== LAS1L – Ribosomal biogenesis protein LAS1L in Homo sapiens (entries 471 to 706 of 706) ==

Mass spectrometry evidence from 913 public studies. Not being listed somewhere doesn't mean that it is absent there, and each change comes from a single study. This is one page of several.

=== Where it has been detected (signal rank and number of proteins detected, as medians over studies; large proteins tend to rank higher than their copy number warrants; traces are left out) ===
SQ20B cells: no. 2200 of 3200 (1 study)
low-grade serous ovarian carcinoma cell lines: no. 2900 of 5500 (1 study)
renal proximal tubular epithelial cells (Homo sapiens with BK polyomavirus): no. 3400 of 7500 (1 study)
HSC-6 cells: no. 2200 of 3200 (1 study)
head and neck squamous cell carcinoma tumor: no. 3800 of 9200 (1 study)
ovarian clear cell carcinoma cells: no. 3100 of 6100 (1 study)
breast tumor: no. 2700 of 4700 (4 studies, 1800 to 3200)
renal proximal tubular epithelial cells: no. 3400 of 7500 (1 study)
SKOV3-IP1 cells: no. 3100 of 6300 (1 study)
HFF-1 cells (Homo sapiens with Human betaherpesvirus 5): no. 2800 of 5100 (1 study)
SCC-25 cells: no. 2300 of 3300 (1 study)
urothelial tumor cells: no. 2400 of 3700 (1 study)
keratinocytes: no. 2500 of 4100 (4 studies, 2400 to 2700)
HPNE cells: no. 2800 of 4900 (1 study)
induced regulatory T cells: no. 2400 of 3500 (1 study)
transplanted colon organoids: no. 2700 of 4700 (1 study)
cortical organoids: no. 2800 of 4900 (4 studies, 2000 to 3200)
IMR-90 cells: no. 3500 of 7500 (1 study)
SiHa cells (Homo sapiens with Human papillomavirus type 16): no. 2500 of 3900 (1 study)
dermal lymphatic endothelial cells: no. 2800 of 4600 (1 study)
tonsil: no. 2900 of 5000 (1 study)
H4 neuroglioma cells: no. 2400 of 3500 (1 study)
cardiac fibroblasts: no. 2600 of 3900 (1 study)
COR-L24 cells: no. 3800 of 8500 (1 study)
luminal progenitor cells: no. 3100 of 5800 (1 study)
AGS cells: no. 3300 of 6400 (2 studies, 3000 to 3600)
coronary artery endothelial cells: no. 2900 of 4800 (1 study)
synovial membrane: no. 3500 of 7000 (1 study)
brain organoids (Homo sapiens with Oropouche virus): no. 3000 of 5200 (1 study)
Huh7 cells (Homo sapiens with SARS coronavirus): no. 3400 of 6500 (1 study)
LNCaP AI cells: no. 3500 of 6700 (1 study)
lung tumor: no. 3500 of 6800 (2 studies, 3000 to 4000)
liver metastasis: no. 3600 of 7000 (1 study)
OKF6/TERT1 cells: no. 2700 of 4100 (1 study)
hepatocytes: no. 3100 of 5200 (1 study)
dentate gyrus: no. 3000 of 4900 (1 study)
HLE-B3 cells: no. 2900 of 4600 (1 study)
monocytes: no. 2700 of 3900 (1 study)
SNU-423 cells: no. 3500 of 6600 (1 study)
germinal vesicle oocytes: no. 3300 of 6000 (1 study)
jejunal mucosa: no. 3400 of 6400 (1 study)
iPSC-derived midbrain dopaminergic neurons: no. 3500 of 6800 (2 studies, 3200 to 3800)
exocrine pancreas: no. 3300 of 5800 (2 studies, 2200 to 4400)
craniopharyngioma: no. 3100 of 5300 (1 study)
umbilical vein endothelial cells: no. 3300 of 5900 (3 studies, 3000 to 3600)
intracellular in epithelial cells (Pseudomonas aeruginosa with Homo sapiens): no. 2800 of 4200 (1 study)
placenta barrier model: no. 3700 of 7000 (1 study)
skin-derived mast cells: no. 2800 of 4100 (1 study)
LX-2 cells: no. 3800 of 7300 (2 studies, 3600 to 4000)
Hep3B2.1-7 cells: no. 3600 of 6600 (1 study)
bronchial epithelial cells: no. 3300 of 5500 (1 study)
skin organoid epidermis: no. 3800 of 7100 (1 study)
myotubes: no. 3100 of 4800 (1 study)
endothelial cells: no. 3000 of 4300 (1 study)
lung microvascular endothelial cells: no. 3100 of 4600 (1 study)
vertebra: no. 3400 of 5700 (1 study)
osteoblasts: no. 3800 of 7100 (1 study)
MD55A3 cells: no. 4000 of 7700 (1 study)
peripheral blood mononuclear cells: no. 3600 of 6100 (4 studies, 1100 to 4600)
intestinal organoid monolayers (Homo sapiens with microbial community): no. 3700 of 6300 (1 study)
brain: no. 3700 of 6300 (1 study)
bronchial epithelial cells (Homo sapiens with Severe acute respiratory syndrome coronavirus 2): no. 3400 of 5400 (1 study)
jejunal enterocytes: no. 3700 of 6200 (1 study)
bronchial epithelial cells (Homo sapiens with Severe acute respiratory syndrome-related coronavirus): no. 3500 of 5400 (1 study)
breast: no. 3900 of 6600 (2 studies, 2700 to 5000)
colon cancer cells: no. 3700 of 6100 (1 study)
blood neutrophils: no. 3400 of 5000 (1 study)
HFFF2 cells (Homo sapiens with Human betaherpesvirus 5): no. 4000 of 6800 (1 study)
MFM223 and MDA-MB-231 cells: no. 4100 of 6900 (1 study)
kidney: no. 3900 of 6400 (1 study)
articular chondrocytes: no. 4200 of 7200 (1 study)
kidney tubulointerstitium: no. 4100 of 6800 (1 study)
kidney cortex: no. 3900 of 6200 (1 study)
gingival fibroblasts (Homo sapiens with Human alphaherpesvirus 1): no. 3600 of 5200 (1 study)
microglia: no. 4300 of 7200 (1 study)
pancreatic tumor: no. 4600 of 8200 (2 studies, 3900 to 5200)
pancreatic islets: no. 4300 of 6900 (1 study)
HFFF2 cells: no. 4200 of 6700 (1 study)
pericytes: no. 4100 of 6500 (1 study)
choroid plexus organoids: no. 4200 of 6300 (1 study)
liver spheroids: no. 4100 of 5900 (1 study)
pericytes (Homo sapiens with Human immunodeficiency virus 1 with Severe acute respiratory syndrome coronavirus 2): no. 4300 of 6500 (1 study)
pericytes (Homo sapiens with Severe acute respiratory syndrome coronavirus 2): no. 4400 of 6500 (1 study)
mammary xenograft tumor (Homo sapiens with Mus musculus): no. 5400 of 8100 (1 study)

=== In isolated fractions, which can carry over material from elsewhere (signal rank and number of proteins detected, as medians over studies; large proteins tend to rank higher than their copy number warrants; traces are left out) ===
HEK293 cells, chromatin: no. 270 of 4500 (1 study)
H1299 cells, nuclear inclusions: no. 240 of 3300 (1 study)
RPE1 cells, chromatin: no. 300 of 4600 (1 study)
HEK293 cells, polysome fractions 9-10: no. 280 of 2900 (1 study)
HEK293 cells, polysome fractions 11-20: no. 280 of 2300 (1 study)
HEK293F cells, nucleus: no. 480 of 5100 (1 study)
foreskin fibroblasts, nucleus: no. 440 of 4500 (1 study)
HAP1 cells, nucleus: no. 370 of 2400 (1 study)
KBM-7 cells, chromatin: no. 490 of 3200 (1 study)
U2OS cells, chromatin: no. 520 of 3600 (2 studies, 360 to 680)
HEK293T cells, extracellular vesicles: no. 590 of 4200 (1 study)
HEK293T cells, microsomes: no. 770 of 6400 (1 study)
HEK293 cells, Sarkosyl-soluble fraction: no. 570 of 3300 (1 study)
RS4;11 cells, cell surface: no. 510 of 2600 (1 study)
SU-DHL-5 cells, chromatin: no. 600 of 3400 (1 study)
keratinocytes, integrin adhesion complexes: no. 400 of 1500 (1 study)
ARH-77 cells, cell surface: no. 540 of 2500 (1 study)
metastatic melanoma tissue, extracellular vesicles: no. 840 of 6000 (1 study)
rhabdomyosarcoma cells, membranes: no. 810 of 4500 (1 study)
HCT116 cells, nucleus: no. 750 of 3700 (2 studies, 460 to 1000)
fibroblasts, nucleus (Homo sapiens with Murine respirovirus): no. 1000 of 6600 (1 study)
AMO-1 cells, cell surface: no. 660 of 2600 (1 study)
fibroblasts, nucleus: no. 1100 of 6600 (1 study)
HEK293T cells, REEP5-positive ER membrane vesicles: no. 830 of 3700 (1 study)
Huh7 cells, nucleus: no. 910 of 4200 (1 study)
EBV B lymphoblastoid cells, cell surface: no. 770 of 2700 (1 study)
naive pluripotent stem cells, chromatin: no. 1200 of 5600 (1 study)
IMR-90 cells, insoluble fraction: no. 1400 of 7300 (1 study)
HEK293 cells, nucleoplasm: no. 1200 of 4000 (1 study)
engineered vascular tissue, ECM-enriched extract (guanidine): no. 1700 of 7800 (1 study)
iPSC-derived cardiac fibroblast matrix, decellularized extracellular matrix: no. 1500 of 5700 (1 study)

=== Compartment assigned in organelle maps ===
nucleus: U2OS cells, NCI-H1568 cells, NCI-H1975 cells, NCI-H2009 cells, NCI-H727 cells, Flp-In 293 cells, HEK293 cells, iNeurons, CFBE41o- cells
nucleus, including nucleolus: HCC827 cells, MCF7 cells, NCI-H322 cells, U251 cells

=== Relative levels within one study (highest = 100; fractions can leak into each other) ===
HCC2157 cells 100, BT-549 cells 86, MDA-MB-231 cells 70, HCC1599 cells 68, down to MDA-MB-453 cells 50
liver sinusoidal endothelial cells 100, hepatic stellate cells 93, Kupffer cells 88, hepatocytes 19
RKO cells 100, induced pluripotent stem cells 55, HT-29 cells 26
embryonic stem cells 100, embryoid bodies 82, foreskin fibroblasts 53
RS4;11 cells cell surface 100, EBV B lymphoblastoid cells cell surface 50, SEM cells cell surface 32, REH cells cell surface 28, down to TOM-1 cells cell surface 10
HL-60 cells 100, SIG-M5 cells 95, RS4;11 cells 87, Kasumi-1 cells 85, down to SET-2 cells 46
KYSE-270 cells 100, SU.86.86 cells 36, COR-L24 cells 9, TT cells 1
induced pluripotent stem cells 100, HUVEC 31, iPSC-derived endothelial cells 30
HEK293T cells 100, Jurkat cells 62, CAL-33 cells 54, SK-N-AS cells 48
HEK293T cells 100, U2OS cells 89, HCT116 cells 63, RPE1 cells 53
HuH-1 cells 100, HLE cells 92, HLF cells 91, HepG2 cells 84, down to Huh7 cells 48
MIA PaCa-2 cells 100, PANC-1 cells 85, AsPC-1 cells 44, Panc 10.05 cells 41, down to HPAC cells 29
PH5CH-LTm cells 100, PH5CM-LTb1 cells 98, HuH-1 cells 93, HLE cells 85, down to Huh7 cells 44
fractions of neural stem cells: nucleus 100, whole 38, cytosol 25
fractions of HEK293T cells: microsomes 100, REEP5-positive ER membrane vesicles 75, whole 41
fractions of HEK293T cells: microsomes 100, SEC61b-positive ER membrane vesicles 49, whole 38

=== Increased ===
brain microvessels isolated from post-mortem human cortex | development group (neonates and infants) vs children and adults | 4.9× (n=10)
laser-microdissected epithelial cells from human fallopian tube lesions and high-grade serous carcinoma | invasive carcinoma vs FOXJ1-negative epithelium | 1.6× (n=6)
crude chromatin fraction of human HEK293 cells | heat shock vs control | 1.6× (n=3)
crude chromatin fraction of human HEK293 cells | heat shock followed by recovery vs control | 1.5× (n=3)
mitochondria isolated from human HEK293 cells | MG132 vs untreated, in wild type | 2.1× (n=3)
human induced pluripotent stem cells 201B7 vs human dermal fibroblasts HDF1388 in culture | iPSC 201B7 vs parental dermal fibroblasts | 1.8× (n=3)
human iPSC-derived cardiomyocytes | day 60 vs day 5 of maturation, wild type | 17× (n=3)
human iPSC-derived cardiomyocytes | day 60 vs day 5 of maturation, cTnC D65A mutant | 5.6× (n=3)
human iPSC-derived (KOLF2.1J) neurons differentiated for 21 days | HSV-1 (MOI 1, 5 days) vs mock infection | 1.6× (n=3)
human Ff-I01 iPSCs differentiated into hepatocyte-like cells in 2D culture | day 7 of differentiation vs day 0 iPSCs | 1.3× (n=3)
human K029A melanoma cells | chronic BRAF-inhibitor resistant vs parental, both DMSO-treated | 1.4× (n=3)
human PANC-1 pancreatic cancer cells | PRLX-93936 (500 nM, 10 h) vs DMSO | 1.6× (n=3)
human induced pluripotent stem cell-derived retinal pigment epithelium monolayers | 48 h after enzymatic dissociation vs undissociated monolayer | 1.3× (n=3)
human WaGa Merkel cell carcinoma cells | TA shRNA knockdown vs wild type (10 days) | 1.8× (n=3)

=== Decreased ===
human A375 melanoma cells | vemurafenib (24 h) vs untreated | 1.5× (n=3)
chromatin fraction of human BLaER1 cells | 24 h after induction vs uninduced, both DMSO vehicle | 2.1× (n=3)
human cerebral organoids derived from stem cells | day 43 vs day 0 of differentiation | 1.4× (n=4)
human cerebral organoids derived from stem cells | day 70 vs day 0 of differentiation | 1.4× (n=4)
human cerebral organoids derived from stem cells | day 120 vs day 0 of differentiation | 1.5× (n=4)
10-week cortical organoids differentiated from human induced pluripotent stem cells vs human induced pluripotent stem cells (UCLiOO017-A-1 line) | cortical organoids (IDMA medium) vs undifferentiated iPSCs | 3.1× (n=3)
10-week cortical organoids differentiated from human induced pluripotent stem cells vs human induced pluripotent stem cells (UCLiOO017-A-1 line) | cortical organoids (BrainPhys medium) vs undifferentiated iPSCs | 2× (n=3)
adipocytes differentiated in culture from stromal vascular fraction cells of human subcutaneous adipose tissue | rosiglitazone vs solvent control | 1.7× (n=7)
human HEK293T cells | cysteine-free medium vs complete medium (24 h) | 1.9× (n=4)
human HT-1080 cells | PSTK knockout vs wild type, both treated with BSO | 1.8× (n=5)
proliferative early-passage human IMR90 lung fibroblasts | Inflachromene (5 days) vs untreated | 1.6× (n=3)
proliferative early-passage human IMR90 lung fibroblasts | DMAG-17 (3 days) vs untreated | 1.7× (n=3)
induced hepatocytes differentiated from human iPSCs in culture vs human induced pluripotent stem cells | induced hepatocytes vs iPSCs, both control | 1.7× (n=5)
H9 human embryonic stem cells differentiating into induced neurons by NGN2 induction | day 8 vs day 0 of neuronal differentiation | 1.6× (n=2)
H9 human embryonic stem cells differentiating into induced neurons by NGN2 induction | day 10 vs day 0 of neuronal differentiation | 1.7× (n=2)
H9 human embryonic stem cells differentiating into induced neurons by NGN2 induction | day 12 vs day 0 of neuronal differentiation | 1.6× (n=2)
human iPSC-derived NGN2-induced glial-free excitatory neurons (igNeurons) differentiated from iPSCs | 9 days of differentiation vs undifferentiated iPSCs | 2.7× (n=3)
human iPSC-derived cells carrying doxycycline-inducible NGN2, cultured feeder-free | day 7 of neuronal induction vs undifferentiated iPSCs | 1.5× (n=3)
human iPSC-derived endothelial cells vs human induced pluripotent stem cells | iPSC-derived endothelial cells (day 21) vs undifferentiated iPSCs | 2.5× (n=3)
human induced pluripotent stem cells differentiated into keratinocytes in culture | day 17 of differentiation vs day 0 | 1.7× (n=5)
human KOLF2.1J iPSCs differentiated into neurons in culture | day 10 of neuronal differentiation vs undifferentiated iPSCs | 1.8× (n=5)
human KOLF2.1J iPSCs differentiated into neurons in culture | day 14 of neuronal differentiation vs undifferentiated iPSCs | 1.9× (n=5)
human KOLF2.1J iPSCs differentiated into neurons in culture | day 21 of neuronal differentiation vs undifferentiated iPSCs | 2× (n=5)
human KOLF2.1J iPSCs differentiated into neurons in culture | day 28 of neuronal differentiation vs undifferentiated iPSCs | 2.6× (n=5)
human Ff-I01 iPSCs differentiated into hepatocyte-like cells in 2D culture | day 21 of differentiation vs day 0 iPSCs | 1.9× (n=3)
human jejunal enteroids derived from adult stem cells | apical-out suspension culture vs Matrigel culture, both in differentiation medium for 6 days | 1.6× (n=4)
NP-40-soluble proteins of human K562 cells | heat shock (0 h recovery) vs mock shock | 1.8× (n=3)
NP-40-soluble proteins of human K562 cells | heat shock (1 h recovery) vs mock shock | 1.8× (n=3)
NP-40-soluble proteins of human K562 cells | heat shock (2 h recovery) vs mock shock | 2× (n=3)
NP-40-soluble proteins of human K562 cells | heat shock (3 h recovery) vs mock shock | 1.8× (n=3)
lysosomes isolated by Lyso-IP from human K562 CRISPRi cells (total lysosomal extract) | MYLIP knockdown vs non-targeting control | 1.6× (n=3)
lysosomes isolated by Lyso-IP from human K562 CRISPRi cells (total lysosomal extract) | ATP6V1E1 knockdown vs non-targeting control | 3.1× (n=3)
fresh-frozen tumour tissue from patients with liver or bile duct cancers | hepatocellular carcinoma vs intrahepatic cholangiocarcinoma on normal liver | 6.3× (n=6)
human LNCaP cells grown in charcoal-stripped serum medium | 10 nM R1881 vs ethanol vehicle | 1.5× (n=3)
human MDA-MB-231 breast cancer cells | palbociclib (7 days) vs DMSO, in serum-containing medium | 1.3× (n=2)
human MDA-MB-231 breast cancer cells vs human MCF-10A breast epithelial cells | MDA-MB-231 triple-negative breast cancer cells vs non-tumorigenic MCF-10A cells | 3.2× (n=9)
human MDA-MB-435 cells | CPYPP (10 µM, 24 h) vs untreated | 2× (n=2)
primary human myotubes differentiated in culture from skeletal muscle myoblasts in serum-free medium | IGF1 supplementation vs none, day 3 of differentiation | 1.8× (n=4)
primary human myotubes differentiated in culture from skeletal muscle myoblasts in serum-free medium | IGF1 supplementation vs none, day 8 of differentiation | 1.6× (n=4)
3D neural stem cell spheroids derived from human SBAD2 iPSCs by neural induction vs human SBAD2 induced pluripotent stem cells | day 21 neural stem cells vs day 0 iPSCs | 1.7× (n=5)
human ReNcell neural stem cells differentiated into neurons | day 8 vs day 0 of neuronal induction, 2D culture | 1.5× (n=2)
human ReNcell neural stem cells differentiated into neurons | day 18 vs day 0 of neuronal induction, 2D culture | 1.5× (n=2)
human RPE1 cells arrested in G1 with palbociclib | palbociclib alone (enlarged) vs palbociclib plus Torin1 for 6 days | 1.3× (n=3)
PMA-differentiated human THP-1 macrophages vs human THP-1 cells | PMA-differentiated M0 macrophages vs undifferentiated THP-1 monocytes | 1.5× (n=3)

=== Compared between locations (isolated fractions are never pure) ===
Homo sapiens | primary adipocytes vs stromal vascular fraction | 2.8× lower (n=7)
Homo sapiens CD4+ T cells | nucleus vs cytosol, resting cells | 10× higher (n=3)
cortical brain tissue of healthy adult humans | isolated cerebral vessels vs bulk cortical tissue | 8× higher (n=4)
Homo sapiens cultured cells | nucleus vs cytoplasm in mock-infected cells | 30× higher (n=4)
Homo sapiens | fibroblasts vs iPSCs | 1.6× lower (n=3)
Homo sapiens | foreskin fibroblasts vs H9 embryonic stem cells | 1.5× lower (n=3)
Homo sapiens | foreskin fibroblasts vs HS980 embryonic stem cells | 1.9× lower (n=3)
Homo sapiens foreskin fibroblasts | nuclear vs cytoplasmic fraction, mock-infected | 7.8× higher (n=3)
Homo sapiens HEK293F cells | nuclear fraction vs cytoplasmic fraction | 16× higher (n=4)
human HEK293T cells expressing cleavable epitope-tagged REEP5 | microsomes vs cell lysate | 2.3× higher (n=3)
human HEK293T cells expressing cleavable epitope-tagged SEC61b | microsomes vs cell lysate | 2.6× higher (n=3)
Homo sapiens | hepatic stellate cells vs hepatocytes | 4.7× higher (n=3)
Homo sapiens | HT-29 cells vs iPSCs | 2× lower (n=3)
Homo sapiens | HUVECs vs iPSCs | 3.2× lower (n=3)
Homo sapiens iPSC-derived cortical neurons | neurites vs somata, wild-type ZNF804A | 2.5× lower (n=5)
extracellular vesicles from conditioned medium of human Jurkat cells | 100,000 g pellet vs 10,000 g pellet | 2.3× lower (n=3)
Homo sapiens | liver sinusoidal endothelial cells vs hepatocytes | 5.1× higher (n=3)
human neural stem cells | nucleus vs whole cell input | 2.4× higher (n=4)
human neural stem cells | nucleus vs cytosol | 3.9× higher (n=4)
Homo sapiens | RKO cells vs iPSCs | 1.8× higher (n=3)
Homo sapiens cell surface | RS4;11 B-ALL cells vs EBV B lymphoblastoid cells | 1.9× higher (n=3)

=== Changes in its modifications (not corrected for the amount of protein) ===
S235 phosphorylation (Q9Y4W2): human HaCaT cells | 10% serum (10 min) vs untreated | 7× lower (n=4)
S235 phosphorylation (Q9Y4W2): human foreskin fibroblast HFF-1 cells | monkeypox virus infection (12 h) vs mock | 3.8× lower (n=5)
S235 phosphorylation (Q9Y4W2): human foreskin fibroblast HFF-1 cells | monkeypox virus infection (24 h) vs mock | quantified only in mock 24 h (n=5)
S238 phosphorylation (Q9Y4W2): human 59M ovarian cancer cells | CT45 siRNA vs control siRNA, untreated | 1.5× lower (n=4)
S238 phosphorylation (Q9Y4W2): human foreskin fibroblast HFF-1 cells | monkeypox virus infection (12 h) vs mock | 4.2× lower (n=5)
S238 phosphorylation (Q9Y4W2): human foreskin fibroblast HFF-1 cells | monkeypox virus infection (24 h) vs mock | quantified only in mock 24 h (n=5)
S238 phosphorylation (Q9Y4W2): human pluripotent stem cells differentiating into cerebral organoids | 4 days vs 0 min of differentiation | 1.6× lower (n=4)
S238 phosphorylation (Q9Y4W2): human pluripotent stem cells differentiating into cerebral organoids | 8 days vs 0 min of differentiation | 1.7× lower (n=4)
S246 and/or S249 phosphorylation (Q9Y4W2): human PANC-1 pancreatic carcinoma cells | vvDD-IL2 vaccinia virus infection vs mock | 1.7× higher (n=4)
S441 phosphorylation (Q9Y4W2): human hepatocellular carcinoma cells, phosphopeptide-enriched | glucagon vs vehicle | quantified only in glucagon (n=4)
S441 phosphorylation (Q9Y4W2): human retinal pigment epithelial cells | USP7 inhibitor (2 h) vs untreated | 1.7× higher (n=3)
S441 phosphorylation (Q9Y4W2): human retinal pigment epithelial cells | USP7 inhibitor (4 h) vs untreated | 1.7× higher (n=2)
S523 phosphorylation (Q9Y4W2): human BL-2 Burkitt lymphoma cells | 30 min anti-IgM stimulation vs unstimulated, both with DMSO solvent | 2.1× higher (n=2)
S523 phosphorylation (Q9Y4W2): human OVCAR5 ovarian cancer cells | cisplatin for 24 h vs untreated, V5-CT45 cells | 1.6× lower (n=4)
S523 phosphorylation (Q9Y4W2): human RPE-1 retinal pigment epithelial cells | DYRK1A(WT)-SFB overexpression vs parental | 1.6× lower (n=4)
S523 phosphorylation (Q9Y4W2): human RPE-1 retinal pigment epithelial cells | kinase-dead DYRK1A(K188R)-SFB vs wild-type DYRK1A-SFB overexpression | 1.4× higher (n=4)
S560 phosphorylation (Q9Y4W2): human HMEC-1 microvascular endothelial cells | calcium ionophore-derived EVs (30 min) vs PBS | 1.6× higher (n=3)
S560 phosphorylation (Q9Y4W2): human skin-derived mast cells cultured from skin | SCF (30 min) vs untreated | 2× lower (n=3)
S560 phosphorylation (Q9Y4W2): human skin-derived mast cells cultured from foreskin tissue | SCF (30 min) vs untreated | 2× lower (n=3)
S641 phosphorylation (Q9Y4W2): human BT-474 cells | 10% serum (10 min) vs untreated | 2.1× lower (n=4)
T236 phosphorylation (Q9Y4W2): human OVCAR5 ovarian cancer cells | cisplatin for 24 h vs untreated, V5 control cells | 2.7× higher (n=4)
Y536 tyrosine phosphorylation (Q9Y4W2): human DOHH2 B-cell lymphoma cells | CSK inhibitor (15 min) vs DMSO | 2.1× lower (n=3)
Y536 tyrosine phosphorylation (Q9Y4W2): human DOHH2 B-cell lymphoma cells | CSK inhibitor (120 min) vs DMSO | 3.1× lower (n=3)
Y536 tyrosine phosphorylation (Q9Y4W2): human TMD8 B-cell lymphoma cells expressing analog-sensitive CSK-T266G | 3-IB-PP1 (15 min) vs DMSO | 1.6× lower (n=2)